Title: KNL1 – Outer kinetochore KNL1 complex subunit KNL1, Homo sapiens [Q8NG31] (entries 1 to 189 of 379)

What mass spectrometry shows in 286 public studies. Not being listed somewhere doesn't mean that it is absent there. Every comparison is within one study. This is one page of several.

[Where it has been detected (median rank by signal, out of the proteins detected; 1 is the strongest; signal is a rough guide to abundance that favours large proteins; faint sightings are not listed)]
* HaCaT cells (Homo sapiens with Human alphaherpesvirus 1)  rank 540 of 5800 (1 study)
* OCI-Ly1 cells  rank 720 of 7900 (1 study)
* testis  rank 620 of 5700 (1 study)
* NALM-6 cells  rank 780 of 8100 (1 study)
* D283 Med cells  rank 950 of 9600 (1 study)
* HEK293 Flp-In cells  rank 1000 of 8400 (1 study)
* K029A cells  rank 980 of 6600 (1 study)
* LM2 cells  rank 1300 of 7400 (1 study)
* RKO cells  rank 1300 of 7000 (3 studies, 1200 to 4600)
* RC-K8 cells  rank 1400 of 7800 (1 study)
* HCC1937 cells  rank 1000 of 4100 (1 study)
* OV81.2 cells  rank 1400 of 7200 (1 study)
* KBM-7 cells  rank 1400 of 7500 (1 study)
* MM.1S cells  rank 1600 of 7000 (3 studies, 1100 to 4400)
* NCI-H929 cells  rank 1800 of 8500 (1 study)
* 1321N1 cells  rank 2000 of 11000 (1 study)
* IMR-90 cells  rank 1700 of 7500 (1 study)
* JJN-3 cells  rank 1900 of 8400 (1 study)
* TIG-3 cells  rank 1700 of 6700 (1 study)
* UM-UC-3 cells  rank 1500 of 5200 (1 study)
* Flp-In 293 cells  rank 2000 of 7700 (1 study)
* trophectoderm-like cells  rank 2100 of 8600 (1 study)
* BT-20 cells  rank 2100 of 8100 (1 study)
* MEL202 R625G-DEG cells  rank 2100 of 7900 (1 study)
* K562 cells  rank 2000 of 6500 (14 studies, middle half 1400 to 2800)
* SK-MEL-239 cells  rank 1800 of 4700 (1 study)
* HAP1 cells  rank 2300 of 7400 (6 studies, 1400 to 4800)
* heart left ventricle  rank 1300 of 2500 (1 study)
* fibroblasts (Homo sapiens with Murine respirovirus)  rank 2300 of 7300 (1 study)
* T-ALL cells  rank 2400 of 7500 (1 study)
* HaCaT cells  rank 2500 of 8400 (3 studies, 540 to 5500)
* PEO1 cells  rank 2200 of 6300 (1 study)
* ovarian clear cell carcinoma cells  rank 2200 of 6100 (1 study)
* OMM2.5 cells  rank 1700 of 3400 (1 study)
* AsPC-1 cells  rank 2400 of 6700 (1 study)
* embryoid bodies  rank 2500 of 7200 (1 study)
* OV231 cells  rank 2600 of 7200 (1 study)
* SEM cells  rank 2800 of 8100 (1 study)
* cultured breast cell line  rank 2600 of 6900 (1 study)
* H1299 cells  rank 2700 of 7500 (2 studies, 930 to 4500)
* H9 embryonic stem cells  rank 2100 of 4600 (1 study)
* MOLT-4 cells  rank 2400 of 5600 (2 studies)
* urothelial cells  rank 2800 of 7500 (1 study)
* AML cells  rank 2500 of 6200 (2 studies, 1100 to 3900)
* urothelial cells (Homo sapiens with BK polyomavirus)  rank 2800 of 7500 (1 study)
* LP-1 cells  rank 2900 of 8100 (1 study)
* renal proximal tubular epithelial cells (Homo sapiens with BK polyomavirus)  rank 2900 of 7500 (1 study)
* SCaBER cells  rank 2500 of 5400 (1 study)
* MIA PaCa-2 cells  rank 2800 of 6500 (4 studies, 2400 to 4800)
* A375 cells  rank 3000 of 7400 (4 studies, 1600 to 5200)
* A2780 cells  rank 3000 of 7300 (1 study)
* OVCAR-8 cells  rank 2900 of 6600 (1 study)
* renal proximal tubular epithelial cells  rank 3100 of 7500 (1 study)
* U937 cells  rank 2700 of 5800 (5 studies, 1100 to 3600)
* HCT116 cells  rank 3200 of 7800 (9 studies, middle half 2100 to 4400)
* OPM-2 cells  rank 3300 of 8100 (1 study)
* U1 cells (Homo sapiens with Human immunodeficiency virus 1)  rank 3000 of 6400 (1 study)
* HL-60 cells  rank 2800 of 5600 (2 studies, 2200 to 3400)
* THP-1 cells  rank 2900 of 6100 (4 studies, 2600 to 3400)
* fibroblasts  rank 3200 of 7500 (2 studies, 2300 to 4100)
* U2OS cells  rank 3200 of 7500 (8 studies, middle half 2600 to 3700)
* A673 cells  rank 3000 of 6300 (1 study)
* Hs 578T cells  rank 2800 of 5500 (1 study)
* LS1034 cells  rank 3400 of 7900 (1 study)
* HT-1080 cells  rank 3600 of 8500 (2 studies, 3400 to 3700)
* MelJuSo cells  rank 3200 of 6700 (1 study)
* SW620 cells  rank 3400 of 7900 (1 study)
* LS180 cells  rank 4100 of 11000 (1 study)
* GP2d cells  rank 3100 of 6200 (1 study)
* SK-MEL-28 cells  rank 4100 of 11000 (1 study)
* MDA-MB-231-LM2 cells  rank 3000 of 5600 (1 study)
* MDA-MB-468 cells  rank 3700 of 8200 (2 studies)
* Panc 10.05 cells  rank 3000 of 5500 (1 study)
* T-REx-293 cells  rank 3400 of 7100 (2 studies)
* cultured cancer cells  rank 3700 of 8300 (1 study)
* MDA-MB-231 cells  rank 3300 of 6400 (10 studies, middle half 3100 to 5200)
* brain microvascular endothelial cells  rank 3300 of 6300 (2 studies, 2300 to 4300)
* KYSE-270 cells  rank 3800 of 8300 (1 study)
* iPSC-derived astrocytes  rank 3500 of 6900 (2 studies, 2100 to 4800)
* OVCAR-3 cells  rank 3900 of 8700 (2 studies, 2200 to 5600)
* HEK293T cells  rank 3600 of 7200 (18 studies, middle half 3000 to 4700)
* MAST109 cells  rank 4000 of 8700 (1 study)
* HEL92.1.7 cells  rank 3200 of 5800 (1 study)
* DLD-1 cells  rank 3300 of 6100 (2 studies, 1700 to 5000)
* cancer cell lines  rank 3600 of 6900 (2 studies)
* BeWo b30 cells  rank 2700 of 4000 (1 study)
* BT-549 cells  rank 3800 of 7500 (1 study)
* giant cell tumor of bone cells  rank 3700 of 7000 (1 study)
* Jurkat cells  rank 3700 of 6800 (11 studies, middle half 2500 to 4500)
* RH36 cells  rank 2900 of 4300 (1 study)
* iPSC-derived cardiomyocytes  rank 3500 of 6000 (1 study)
* SNU-C5 cells (Homo sapiens with Escherichia coli)  rank 4300 of 9100 (1 study)
* induced pluripotent stem cells  rank 4000 of 7800 (7 studies, 2800 to 5500)
* osteosarcoma cells  rank 3800 of 7100 (1 study)
* Ewing sarcoma cells  rank 3900 of 7300 (1 study)
* embryonic stem cells  rank 4400 of 9000 (3 studies, 2800 to 4700)
* HEK293 cells  rank 3900 of 7200 (15 studies, middle half 3100 to 4700)
* Flp-In T-REx 293 cells  rank 4200 of 8300 (1 study)
* KM12L4a cells  rank 3500 of 5600 (1 study)
* SNU-C5 cells  rank 4100 of 8000 (1 study)
* Ramos cells  rank 3800 of 6700 (2 studies, 3500 to 4200)
* 1BR3-hTERT cells  rank 4000 of 7400 (1 study)
* HUVEC-CS cells  rank 3600 of 5900 (1 study)
* HepG2 cells  rank 4300 of 8200 (4 studies, 1500 to 5400)
* lung tumor  rank 3800 of 6600 (2 studies, 3400 to 4300)
* foreskin fibroblasts  rank 4100 of 7200 (1 study)
* SW1990 cells  rank 4000 of 7000 (1 study)
* HT-29 cells  rank 4200 of 7500 (3 studies, 1200 to 5400)
* SU.86.86 cells  rank 4400 of 7900 (1 study)
* lymphoma cell lines  rank 4700 of 9100 (1 study)
* PANC-1 cells  rank 4300 of 7200 (4 studies, 3300 to 5200)
* T24 cells  rank 4400 of 7700 (2 studies, 3500 to 5400)
* SNU-423 cells  rank 4100 of 6600 (1 study)
* NCI-H2030 cells  rank 4500 of 7900 (1 study)
* PC-3 cells  rank 4800 of 9000 (1 study)
* MD55A3 cells  rank 4500 of 7700 (1 study)
* Mast97 cells  rank 4800 of 8700 (1 study)
* T47D cells  rank 3800 of 5600 (1 study)
* placenta barrier model  rank 4400 of 7200 (1 study)
* Ishikawa cells  rank 4200 of 6800 (1 study)
* SH-SY5Y cells  rank 4900 of 8700 (7 studies, 2900 to 5600)
* HMC3 cells  rank 4700 of 8100 (2 studies, 4600 to 4900)
* SW480 cells  rank 4500 of 7400 (6 studies, 2200 to 5900)
* bone marrow mesenchymal stem cells  rank 4400 of 7100 (1 study)
* LPS141 cells  rank 4800 of 8200 (1 study)
* BLM cells  rank 4700 of 7700 (1 study)
* NCI-H1975 cells  rank 4800 of 7900 (1 study)
* glioblastoma cells  rank 4500 of 7200 (3 studies, 1200 to 6800)
* KM12 cells  rank 4400 of 6700 (1 study)
* COR-L24 cells  rank 5000 of 8500 (1 study)
* MCF7 cells  rank 4400 of 6600 (7 studies, 1800 to 6100)
* Hep3B2.1-7 cells  rank 4500 of 6600 (1 study)
* Huh7 cells  rank 5300 of 9000 (4 studies, 3300 to 6200)
* A549 cells (Homo sapiens with Simian adenovirus Y25 with Severe acute respiratory syndrome coronavirus 2)  rank 4400 of 6400 (1 study)
* KM12SM cells  rank 4600 of 6700 (1 study)
* NCI-H1568 cells  rank 4700 of 7200 (1 study)
* SK-MEL-2 cells  rank 5100 of 8000 (1 study)
* KM12C cells  rank 4700 of 6800 (1 study)
* HUVEC  rank 5300 of 8500 (1 study)
* lung endothelial cells  rank 5300 of 8500 (1 study)
* WM239A cells  rank 4900 of 7100 (1 study)
* osteoblasts  rank 4900 of 7100 (1 study)
* 293T cells  rank 5100 of 7600 (1 study)
* 293T cells (Homo sapiens with Severe acute respiratory syndrome coronavirus 2)  rank 5100 of 7600 (1 study)
* A431 cells  rank 5200 of 8000 (2 studies, 5200 to 5300)
* aortic endothelial cells  rank 5400 of 8600 (1 study)
* GAMG cells  rank 5100 of 7400 (1 study)
* prostate cancer cells  rank 5800 of 9600 (1 study)
* brain endothelial cells  rank 5400 of 8500 (1 study)
* SK-MEL-147 cells  rank 5300 of 8000 (1 study)
* cardiac endothelial cells  rank 5500 of 8400 (1 study)
* Huh7 cells (Homo sapiens with Severe acute respiratory syndrome coronavirus 2)  rank 5200 of 7600 (1 study)
* kidney endothelial cells  rank 5800 of 8500 (1 study)
* colorectal tumor  rank 6300 of 10000 (1 study)
* KCNR cells  rank 6000 of 8700 (1 study)
* LNCaP cells  rank 6000 of 8800 (1 study)
* Merkel cell carcinoma xenograft tumor (Homo sapiens with Mus musculus)  rank 7100 of 11000 (1 study)

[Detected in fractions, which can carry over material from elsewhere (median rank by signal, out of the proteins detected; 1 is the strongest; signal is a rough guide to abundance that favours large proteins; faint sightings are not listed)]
* pancreatic ductal adenocarcinoma cells, secretome  rank 110 of 3100 (1 study)
* Jurkat cells, extracellular vesicles  rank 520 of 3600 (1 study)
* fibroblasts, nucleus (Homo sapiens with Murine respirovirus)  rank 860 of 6600 (1 study)
* fibroblasts, nucleus  rank 960 of 6600 (1 study)
* HEK293T cells, microsomes  rank 1300 of 6400 (1 study)

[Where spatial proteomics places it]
* nucleus  U2OS cells, NCI-H1568 cells, NCI-H1975 cells, NCI-H2009 cells, Flp-In 293 cells

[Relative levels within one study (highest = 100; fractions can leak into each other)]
* haematopoietic and lymphoid cancer cell lines 100, esophagus cancer cell lines 94, bone cancer cell lines 90, endometrium cancer cell lines 76, down to pleura cancer cell lines 27
* BT-20 cells 100, HCC1143 cells 91, SUM149PT cells 91, CAL-51 cells 82, down to HCC1419 cells 42
* embryoid bodies 100, induced pluripotent stem cells 87, foreskin fibroblasts 53
* KYSE-270 cells 100, SU.86.86 cells 75, COR-L24 cells 66, TT cells 12
* AsPC-1 cells 100, MIA PaCa-2 cells 75, Panc 10.05 cells 58, PANC-1 cells 48, down to HPAC cells 14
* K562 cells 100, U2OS cells 52, Jurkat cells 39, HEK293 cells 35, down to LNCaP cells 3
* fractions of HEK293T cells: microsomes 100, whole 62, REEP5-positive ER membrane vesicles 52
* fractions of HEK293T cells: microsomes 100, SEC61b-positive ER membrane vesicles 94, whole 44

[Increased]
* primary B cells isolated from human peripheral blood and cultured; EBV infection (2 days) vs uninfected: 1.3x (n=3)
* primary B cells isolated from human peripheral blood and cultured; EBV infection (4 days) vs uninfected: 8.5x (n=3)
* primary B cells isolated from human peripheral blood and cultured; EBV infection (7 days) vs uninfected: 6.9x (n=3)
* primary B cells isolated from human peripheral blood and cultured; EBV infection (14 days) vs uninfected: 6x (n=3)
* primary B cells isolated from human peripheral blood and cultured; EBV infection (28 days) vs uninfected: 4.5x (n=3)
* human HCT116 colorectal cancer cells; BRG1 knockout after 8 months vs early time point: 1.3x (n=2)
* crude chromatin fraction of human HEK293 cells; heat shock vs control: 1.8x (n=3)
* human HEK293T cells; MLN4924 vs DMSO in complete medium: 1.5x (n=4)
* human HT-1080 cells; NCGC-6782 (1 µM, 24 h) vs DMSO: 1.6x (n=4)
* human hTERT-RPE-1 cells synchronised with palbociclib; 10 h (G2) vs 0 h after release from palbociclib arrest: 1.8x (n=2)
* human hTERT-RPE-1 cells synchronised with palbociclib; 15 h (M/early G1) vs 0 h after release from palbociclib arrest: 2.3x (n=2)
* human induced pluripotent stem cells 201B7 vs human dermal fibroblasts HDF1388 in culture; iPSC 201B7 vs parental dermal fibroblasts: quantified only in iPSC (n=3)
* human induced pluripotent stem cells differentiated into keratinocytes in culture; passage 0 vs day 17 of differentiation: quantified only in Passage 0 (n=5)
* human KOLF2.1J iPSCs differentiated into neurons in culture; day 28 of neuronal differentiation vs undifferentiated iPSCs: 1.7x (n=5)
* human K029A melanoma cells; pitavastatin plus GGPP vs pitavastatin alone, in BRAF-inhibitor resistant cells: 1.6x (n=3)
* early-stage non-small cell lung cancer tumours; squamous cell carcinoma vs adenocarcinoma: 1.7x (n=32)
* early-stage non-small cell lung cancer tumours; large cell carcinoma vs adenocarcinoma: 1.5x (n=22)
* early-stage non-small cell lung cancer tumours; large cell neuroendocrine carcinoma vs adenocarcinoma: 1.9x (n=10)